**Leucine tRNA transfection in camptothecin-treated human TOV-112D ovarian cancer cells**

Human TOV-112D ovarian cancer cells were either transfected with a synthetic leucine tRNA that decodes UUA codons, tRNALeu(TAA), or given transfection reagent alone. Both groups were then treated with 100 nM camptothecin for 24 hours. Camptothecin traps topoisomerase I on DNA and causes replication-associated DNA damage.

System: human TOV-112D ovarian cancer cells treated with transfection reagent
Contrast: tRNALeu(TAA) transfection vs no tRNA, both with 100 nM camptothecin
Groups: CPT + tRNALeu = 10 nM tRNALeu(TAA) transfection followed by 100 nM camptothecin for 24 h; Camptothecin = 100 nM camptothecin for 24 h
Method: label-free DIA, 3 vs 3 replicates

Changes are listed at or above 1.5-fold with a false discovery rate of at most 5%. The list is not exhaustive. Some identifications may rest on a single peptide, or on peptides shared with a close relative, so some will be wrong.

Of 8713 proteins tested, 227 were higher and 19 lower in “CPT + tRNALeu” than in “Camptothecin”.

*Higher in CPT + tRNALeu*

| gene name | protein id | description | factor |
| --- | --- | --- | --- |
| IFIT2 | P09913 | Interferon-induced protein with tetratricopeptide repeats 2 | 29× |
| IFIT3 | O14879 | Interferon-induced protein with tetratricopeptide repeats 3 | 26× |
| IFIT1 | P09914 | Antiviral innate immune response effector IFIT1 | 21× |
| RIGI | O95786 | Antiviral innate immune response receptor RIG-I | 20× |
| HLA-B | P01889 | HLA class I histocompatibility antigen, B alpha chain | 19× |
| USP18 | Q9UMW8 | Ubl carboxyl-terminal hydrolase 18 | 18× |
| HERC5 | Q9UII4 | E3 ISG15--protein ligase HERC5 | 14× |
| ISG15 | P05161 | Ubiquitin-like protein ISG15 | 13× |
| HLA-C | P10321 | HLA class I histocompatibility antigen, C alpha chain | 13× |
| IFI35 | P80217 | Interferon-induced 35 kDa protein | 13× |
| CMPK2 | Q5EBM0 | UMP-CMP kinase 2, mitochondrial | 12× |
| HLA-F | P30511 | HLA class I histocompatibility antigen, alpha chain F | 10× |
| STAT2 | P52630 | Signal transducer and activator of transcription 2 | 9.1× |
| SHFL | Q9NUL5 | Shiftless antiviral inhibitor of ribosomal frameshifting protein | 8.3× |
| HELZ2 | Q9BYK8 | 3'-5' exoribonuclease HELZ2 | 8.1× |
| OAS3 | Q9Y6K5 | 2'-5'-oligoadenylate synthase 3 | 8× |
| APOL2 | Q9BQE5 | Apolipoprotein L2 | 7.9× |
| HLA-H | P01893 | Putative HLA class I histocompatibility antigen, alpha chain H | 7.6× |
| HLA-E | P13747 | HLA class I histocompatibility antigen, alpha chain E | 7.6× |
| PLSCR1 | O15162 | Phospholipid scramblase 1 | 7.2× |
| PARP14 | Q460N5 | Protein mono-ADP-ribosyltransferase PARP14 | 7.1× |
| SP110 | Q9HB58 | Sp110 nuclear body protein | 6.6× |
| IFIH1 | Q9BYX4 | Interferon-induced helicase C domain-containing protein 1 | 5.6× |
| DDX60 | Q8IY21 | Probable ATP-dependent RNA helicase DDX60 | 5.5× |
| B2M | P61769 | Beta-2-microglobulin | 5.3× |
| PSMB9 | P28065 | Proteasome subunit beta type-9 | 5.1× |
| STAT1 | P42224 | Signal transducer and activator of transcription 1-alpha/beta | 5.1× |
| IFI44 | Q8TCB0 | Interferon-induced protein 44 | 5.1× |
| DTX3L | Q8TDB6 | E3 ubiquitin-protein ligase DTX3L | 5× |
| BTN3A2 | P78410 | Butyrophilin subfamily 3 member A2 | 5× |
| PML | P29590 | Protein PML | 4.7× |
| BTN3A3 | O00478 | Butyrophilin subfamily 3 member A3 | 4.6× |
| TRIM21 | P19474 | E3 ubiquitin-protein ligase TRIM21 | 4.5× |
| PARP12 | Q9H0J9 | Protein mono-ADP-ribosyltransferase PARP12 | 4.3× |
| PARP9 | Q8IXQ6 | Protein mono-ADP-ribosyltransferase PARP9 | 4.2× |
| TAP1 | Q03518 | Antigen peptide transporter 1 | 3.9× |
| UBE2L6 | O14933 | Ubiquitin/ISG15-conjugating enzyme E2 L6 | 3.8× |
| DDX60L | Q5H9U9 | Probable ATP-dependent RNA helicase DDX60-like | 3.8× |
| POMP | Q9Y244 | Proteasome maturation protein | 3.7× |
| TDRD7 | Q8NHU6 | Tudor domain-containing protein 7 | 3.4× |
| TAP2 | Q03519 | Antigen peptide transporter 2 | 3.2× |
| SERPING1 | P05155 | Plasma protease C1 inhibitor | 3.2× |
| IFI16 | Q16666 | Gamma-interferon-inducible protein 16 | 3.2× |
| TRIM14 | Q14142 | Tripartite motif-containing protein 14 | 3.1× |
| IRF9 | Q00978 | Interferon regulatory factor 9 | 3.1× |
| HLA-A | P04439 | HLA class I histocompatibility antigen, A alpha chain | 3× |
| TRIM26 | Q12899 | Tripartite motif-containing protein 26 | 3× |
| ERAP2 | Q6P179 | Endoplasmic reticulum aminopeptidase 2 | 3× |
| TENT5A | Q96IP4 | Terminal nucleotidyltransferase 5A | 2.9× |
| IRF2 | P14316 | Interferon regulatory factor 2 | 2.7× |
| LRP10 | Q7Z4F1 | Low-density lipoprotein receptor-related protein 10 | 2.7× |
| PSMB10 | P40306 | Proteasome subunit beta type-10 | 2.6× |
| FSTL1 | Q12841 | Follistatin-related protein 1 | 2.6× |
| TAPBP | O15533 | Tapasin | 2.5× |
| IFIT5 | Q13325 | Interferon-induced protein with tetratricopeptide repeats 5 | 2.4× |
| LAPTM4A | Q15012 | Lysosomal-associated transmembrane protein 4A | 2.4× |
| HFE | Q30201 | Hereditary hemochromatosis protein | 2.4× |
| UNC93B1 | Q9H1C4 | Protein unc-93 homolog B1 | 2.3× |
| RILP | Q96NA2 | Rab-interacting lysosomal protein | 2.3× |
| ZNFX1 | Q9P2E3 | NFX1-type zinc finger-containing protein 1 | 2.3× |
| ITM2B | Q9Y287 | Integral membrane protein 2B | 2.3× |
| SEMA4B | Q9NPR2 | Semaphorin-4B | 2.3× |
| EIF2AK2 | P19525 | Interferon-induced, double-stranded RNA-activated protein kinase | 2.3× |
| COL1A1 | P02452 | Collagen alpha-1(I) chain | 2.2× |
| BTRC | Q9Y297 | F-box/WD repeat-containing protein 1A | 2.2× |
| ARMCX1 | Q9P291 | Armadillo repeat-containing X-linked protein 1 | 2.2× |
| PDGFRL | Q15198 | Platelet-derived growth factor receptor-like protein | 2.2× |
| CST3 | P01034 | Cystatin-C | 2.1× |
| TRIM25 | Q14258 | E3 ubiquitin/ISG15 ligase TRIM25 | 2.1× |
| BMPR1A | P36894 | Bone morphogenetic protein receptor type-1A | 2.1× |
| ODC1 | P11926 | Ornithine decarboxylase | 2.1× |
| KLHL28 | Q9NXS3 | Kelch-like protein 28 | 2.1× |
| DBF4B | Q8NFT6 | Protein DBF4 homolog B | 2.1× |
| TNFRSF8 | P28908 | Tumor necrosis factor receptor superfamily member 8 | 2.1× |
| ARL5B | Q96KC2 | ADP-ribosylation factor-like protein 5B | 2× |
| OGFR | Q9NZT2 | Opioid growth factor receptor | 2× |
| GRN | P28799 | Progranulin | 2× |
| FBXW5 | Q969U6 | F-box/WD repeat-containing protein 5 | 2× |
| TMEM98 | Q9Y2Y6 | Transmembrane protein 98 | 2× |
| PPM1D | O15297 | Protein phosphatase 1D | 2× |
| APLP2 | Q06481 | Amyloid beta precursor like protein 2 | 2× |
| RBCK1 | Q9BYM8 | RanBP-type and C3HC4-type zinc finger-containing protein 1 | 2× |
| PNPT1 | Q8TCS8 | Polyribonucleotide nucleotidyltransferase 1, mitochondrial | 2× |
| PCSK1N | Q9UHG2 | ProSAAS | 1.9× |
| BACE2 | Q9Y5Z0 | Beta-secretase 2 | 1.9× |
| C14orf119 | Q9NWQ9 | Uncharacterized protein C14orf119 | 1.9× |
| NLGN3 | Q9NZ94 | Neuroligin-3 | 1.9× |
| PBLD | P30039 | Phenazine biosynthesis-like domain-containing protein | 1.9× |
| GTPBP2 | Q9BX10 | GTP-binding protein 2 | 1.9× |
| APP | P05067 | Amyloid-beta precursor protein | 1.9× |
| CEP164 | Q9UPV0 | Centrosomal protein of 164 kDa | 1.9× |
| UHMK1 | Q8TAS1 | Serine/threonine-protein kinase Kist | 1.9× |
| CCDC77 | Q9BR77 | Coiled-coil domain-containing protein 77 | 1.9× |
| CNP | P09543 | 2',3'-cyclic-nucleotide 3'-phosphodiesterase | 1.9× |
| FAS | P25445 | Tumor necrosis factor receptor superfamily member 6 | 1.9× |
| TBC1D9 | Q6ZT07 | TBC1 domain family member 9 | 1.9× |
| COL3A1 | P02461 | Collagen alpha-1(III) chain | 1.9× |
| TIMP1 | P01033 | Metalloproteinase inhibitor 1 | 1.9× |
| APOBEC3D | Q96AK3 | DNA dC->dU-editing enzyme APOBEC-3D | 1.9× |
| PKN3 | Q6P5Z2 | Serine/threonine-protein kinase N3 | 1.9× |
| ZEB1 | P37275 | Zinc finger E-box-binding homeobox 1 | 1.9× |
| NRSN2 | Q9GZP1 | Neurensin-2 | 1.9× |
| NICOL1 | Q5BLP8 | NELL2-interacting cell ontogeny regulator 1 | 1.8× |
| NAPEPLD | Q6IQ20 | N-acyl-phosphatidylethanolamine-hydrolyzing phospholipase D | 1.8× |
| ELF1 | P32519 | ETS-related transcription factor Elf-1 | 1.8× |
| JUP | P14923 | Junction plakoglobin | 1.8× |
| TEP1 | Q99973 | Telomerase protein component 1 | 1.8× |
| MFSD14A | Q96MC6 | Hippocampus abundant transcript 1 protein | 1.8× |
| CHURC1 | Q8WUH1 | Protein Churchill | 1.8× |
| AZI2 | Q9H6S1 | 5-azacytidine-induced protein 2 | 1.8× |
| MMP1 | P03956 | Interstitial collagenase | 1.8× |
| COQ10B | Q9H8M1 | Coenzyme Q-binding protein COQ10 homolog B, mitochondrial | 1.8× |
| MCL1 | Q07820 | Induced myeloid leukemia cell differentiation protein Mcl-1 | 1.8× |
| PLEKHB2 | Q96CS7 | Pleckstrin homology domain-containing family B member 2 | 1.8× |
| APOBEC3F | Q8IUX4 | DNA dC->dU-editing enzyme APOBEC-3F | 1.8× |
| WHAMM | Q8TF30 | WASP homolog-associated protein with actin, membranes and microtubules | 1.8× |
| RNF14 | Q9UBS8 | E3 ubiquitin-protein ligase RNF14 | 1.8× |
| MMP10 | P09238 | Stromelysin-2 | 1.8× |
| CNK3/IPCEF1/CNKSR3 | G9CGD6 | CNK3/IPCEF1 fusion protein | 1.8× |
| FBN1 | P35555 | Fibrillin-1 | 1.8× |
| COL5A2 | P05997 | Collagen alpha-2(V) chain | 1.8× |
| SGCE | O43556 | Epsilon-sarcoglycan | 1.7× |
| LUM | P51884 | Lumican | 1.7× |
| CYTH1 | Q15438 | Cytohesin-1 | 1.7× |
| LIPA | P38571 | Lysosomal acid lipase/cholesteryl ester hydrolase | 1.7× |
| SIX1 | Q15475 | Homeobox protein SIX1 | 1.7× |
| TGFB3 | P10600 | Transforming growth factor beta-3 proprotein | 1.7× |
| MMP2 | P08253 | 72 kDa type IV collagenase | 1.7× |
| STAT3 | P40763 | Signal transducer and activator of transcription 3 | 1.7× |
| FAM111A | Q96PZ2 | Serine protease FAM111A | 1.7× |
| TRIM5 | Q9C035 | Tripartite motif-containing protein 5 | 1.7× |
| CLSPN | Q9HAW4 | Claspin | 1.7× |
| GNG8 | Q9UK08 | Guanine nucleotide-binding protein G(I)/G(S)/G(O) subunit gamma-8 | 1.7× |
| IFNGR2 | P38484 | Interferon gamma receptor 2 | 1.7× |
| ZER1 | Q7Z7L7 | Protein zer-1 homolog | 1.7× |
| EFHD1 | Q9BUP0 | EF-hand domain-containing protein D1 | 1.7× |
| WLS | Q5T9L3 | Protein wntless homolog | 1.7× |
| HES4 | Q9HCC6 | Transcription factor HES-4 | 1.7× |
| MASTL | Q96GX5 | Serine/threonine-protein kinase greatwall | 1.7× |
| IGFBP2 | P18065 | Insulin-like growth factor-binding protein 2 | 1.7× |
| EVI5L | Q96CN4 | EVI5-like protein | 1.7× |
| CD68 | P34810 | Macrosialin | 1.7× |
| NEO1 | Q92859 | Neogenin | 1.7× |
| EHD4 | Q9H223 | EH domain-containing protein 4 | 1.7× |
| RNF149 | Q8NC42 | E3 ubiquitin-protein ligase RNF149 | 1.7× |
| IFNGR1 | P15260 | Interferon gamma receptor 1 | 1.7× |
| ACVR1 | Q04771 | Activin receptor type-1 | 1.7× |
| RRBP1 | Q9P2E9 | Ribosome-binding protein 1 | 1.7× |
| IREB2 | P48200 | Iron-responsive element-binding protein 2 | 1.7× |
| PCDHB5 | Q9Y5E4 | Protocadherin beta-5 | 1.7× |
| PJA2 | O43164 | E3 ubiquitin-protein ligase Praja-2 | 1.7× |
| ITM2C | Q9NQX7 | Integral membrane protein 2C | 1.7× |
| RELB | Q01201 | Transcription factor RelB | 1.7× |
| KLHL5 | Q96PQ7 | Kelch-like protein 5 | 1.7× |
| ATF7 | P17544 | Cyclic AMP-dependent transcription factor ATF-7 | 1.7× |
| TGIF2 | Q9GZN2 | Homeobox protein TGIF2 | 1.7× |
| GPBP1 | Q86WP2 | Vasculin | 1.7× |
| FBXO11 | Q86XK2 | F-box only protein 11 | 1.7× |
| TXNDC15 | Q96J42 | Thioredoxin domain-containing protein 15 | 1.7× |
| TMEM132A | Q24JP5 | Transmembrane protein 132A | 1.6× |
| CTSV | O60911 | Cathepsin L2 | 1.6× |
| OSMR | Q99650 | Oncostatin-M-specific receptor subunit beta | 1.6× |
| ROMO1 | P60602 | Reactive oxygen species modulator 1 | 1.6× |
| IFI27L2 | Q9H2X8 | Interferon alpha-inducible protein 27-like protein 2 | 1.6× |
| PARP4 | Q9UKK3 | Protein mono-ADP-ribosyltransferase PARP4 | 1.6× |
| TTYH2 | Q9BSA4 | Protein tweety homolog 2 | 1.6× |
| MAP3K12 | Q12852 | Mitogen-activated protein kinase kinase kinase 12 | 1.6× |
| ZNF566 | Q969W8 | Zinc finger protein 566 | 1.6× |
| CALCOCO2 | Q13137 | Calcium-binding and coiled-coil domain-containing protein 2 | 1.6× |
| AFAP1 | Q8N556 | Actin filament-associated protein 1 | 1.6× |
| SPHK1 | Q9NYA1 | Sphingosine kinase 1 | 1.6× |
| CMTR1 | Q8N1G2 | Cap-specific mRNA (nucleoside-2'-O-)-methyltransferase 1 | 1.6× |
| BUB1 | O43683 | Mitotic checkpoint serine/threonine-protein kinase BUB1 | 1.6× |
| TTC31 | Q49AM3 | Tetratricopeptide repeat protein 31 | 1.6× |
| RCHY1 | Q96PM5 | RING finger and CHY zinc finger domain-containing protein 1 | 1.6× |
| SYN1 | P17600 | Synapsin-1 | 1.6× |
| LAP3 | P28838 | Cytosol aminopeptidase | 1.6× |
| IL27RA | Q6UWB1 | Interleukin-27 receptor subunit alpha | 1.6× |
| ZFP1 | Q6P2D0 | Zinc finger protein 1 homolog | 1.6× |
| CCNDBP1 | O95273 | Cyclin-D1-binding protein 1 | 1.6× |
| PDCD4 | Q53EL6 | Programmed cell death protein 4 | 1.6× |
| HOXC9 | P31274 | Homeobox protein Hox-C9 | 1.6× |
| RLIM | Q9NVW2 | E3 ubiquitin-protein ligase RLIM | 1.6× |
| INHBA | P08476 | Inhibin beta A chain | 1.6× |
| TRIB3 | Q96RU7 | Tribbles homolog 3 | 1.6× |
| TMEM242 | Q9NWH2 | Transmembrane protein 242 | 1.6× |
| LNPEP | Q9UIQ6 | Leucyl-cystinyl aminopeptidase | 1.6× |
| PLEKHA4 | Q9H4M7 | Pleckstrin homology domain-containing family A member 4 | 1.6× |
| TSPYL1 | Q9H0U9 | Testis-specific Y-encoded-like protein 1 | 1.6× |
| MCM10 | Q7L590 | Protein MCM10 homolog | 1.6× |
| BLZF1 | Q9H2G9 | Golgin-45 | 1.6× |
| SERINC3 | Q13530 | Serine incorporator 3 | 1.6× |
| SAMHD1 | Q9Y3Z3 | Deoxynucleoside triphosphate triphosphohydrolase SAMHD1 | 1.6× |
| CD151 | P48509 | CD151 antigen | 1.5× |
| IL17RA | Q96F46 | Interleukin-17 receptor A | 1.5× |
| BMI1 | P35226 | Polycomb complex protein BMI-1 | 1.5× |
| MAPKBP1 | O60336 | Mitogen-activated protein kinase-binding protein 1 | 1.5× |
| BMP1 | P13497 | Bone morphogenetic protein 1 | 1.5× |
| PTPRF | P10586 | Receptor-type tyrosine-protein phosphatase F | 1.5× |
| C4orf33 | Q8N1A6 | UPF0462 protein C4orf33 | 1.5× |
| NDFIP1 | Q9BT67 | NEDD4 family-interacting protein 1 | 1.5× |
| NAPA | P54920 | Alpha-soluble NSF attachment protein | 1.5× |
| ATF6B | Q99941 | Cyclic AMP-dependent transcription factor ATF-6 beta | 1.5× |
| BBX | Q8WY36 | HMG box transcription factor BBX | 1.5× |
| GMPR | P36959 | GMP reductase 1 | 1.5× |
| N4BP2L2 | Q92802 | NEDD4-binding protein 2-like 2 | 1.5× |
| TTLL4 | Q14679 | Tubulin monoglutamylase TTLL4 | 1.5× |
| STARD4 | Q96DR4 | StAR-related lipid transfer protein 4 | 1.5× |
| IL10RB | Q08334 | Interleukin-10 receptor subunit beta | 1.5× |
| TIMP2 | P16035 | Metalloproteinase inhibitor 2 | 1.5× |
| ASF1B | Q9NVP2 | Histone chaperone ASF1B | 1.5× |
| ULBP3 | Q9BZM4 | UL16-binding protein 3 | 1.5× |
| ZNRF2 | Q8NHG8 | E3 ubiquitin-protein ligase ZNRF2 | 1.5× |
| PTPRS | Q13332 | Receptor-type tyrosine-protein phosphatase S | 1.5× |
| GNB4 | Q9HAV0 | Guanine nucleotide-binding protein subunit beta-4 | 1.5× |
| TMEM59 | Q9BXS4 | Transmembrane protein 59 | 1.5× |
| PIK3AP1 | Q6ZUJ8 | Phosphoinositide 3-kinase adapter protein 1 | 1.5× |
| CCDC82 | Q8N4S0 | Coiled-coil domain-containing protein 82 | 1.5× |
| PRAME | P78395 | Melanoma antigen preferentially expressed in tumors | 1.5× |
| PALB2 | Q86YC2 | Partner and localizer of BRCA2 | 1.5× |

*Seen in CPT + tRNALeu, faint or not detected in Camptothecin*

| gene | accession | description | replicates detected |
| --- | --- | --- | --- |
| OASL | Q15646 | 2'-5'-oligoadenylate synthase-like protein | 3/3 |
| OAS1 | P00973 | 2'-5'-oligoadenylate synthase 1 | 3/3 |
| IFITM3 | Q01628 | Interferon-induced transmembrane protein 3 | 3/3 |
| OAS2 | P29728 | 2'-5'-oligoadenylate synthase 2 | 3/3 |
| SP100 | P23497 | Nuclear autoantigen Sp-100 | 3/3 |
| LGALS3BP | Q08380 | Galectin-3-binding protein | 3/3 |
| CCL5 | P13501 | C-C motif chemokine 5 | 3/3 |

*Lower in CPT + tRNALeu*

| symbol | accession | protein name | factor |
| --- | --- | --- | --- |
| JUN | P05412 | Transcription factor Jun | 2.6× |
| ZNF185 | O15231 | Zinc finger protein 185 | 2.5× |
| C17orf99 | Q6UX52 | Protein IL-40 | 2.3× |
| TMEM254 | Q8TBM7 | Transmembrane protein 254 | 2.1× |
| NAT9 | Q9BTE0 | Alpha/beta-tubulin-N-acetyltransferase 9 | 2× |
| ZDHHC9 | Q9Y397 | Palmitoyltransferase ZDHHC9 | 1.8× |
| BGN | P21810 | Biglycan | 1.8× |
| UBXN11 | Q5T124 | UBX domain-containing protein 11 | 1.8× |
| RNF138 | Q8WVD3 | E3 ubiquitin-protein ligase RNF138 | 1.8× |
| AEN | Q8WTP8 | Apoptosis-enhancing nuclease | 1.8× |
| H1-2 | P16403 | Histone H1.2 | 1.7× |
| NR1H2 | P55055 | Oxysterols receptor LXR-beta | 1.6× |
| RHOB | P62745 | Rho-related GTP-binding protein RhoB | 1.6× |
| MEGF8 | Q7Z7M0 | Multiple epidermal growth factor-like domains protein 8 | 1.6× |
| CHST6 | Q9GZX3 | Carbohydrate sulfotransferase 6 | 1.6× |
| RAB1A | P62820 | Ras-related protein Rab-1A | 1.6× |
| SELENOH | Q8IZQ5 | Selenoprotein H | 1.6× |
| KICS2 | Q96MD2 | KICSTOR subunit 2 | 1.5× |
| ZNF3 | P17036 | Zinc finger protein 3 | 1.5× |

The rise is dominated by interferon-stimulated proteins. These include the RNA sensors RIG-I and MDA5, IFIT1–3, ISG15, the OAS enzymes, STAT1/2, the chemokine CCL5, and antigen-presentation components such as HLA class I chains, B2M and PSMB9. This pattern is typical of cells sensing introduced RNA, and it may not be specific to leucine tRNA. Several proteins induced by camptothecin, such as JUN, TMEM254, UBXN11 and biglycan, are lower with the tRNA, so part of this comparison reflects a damped camptothecin response.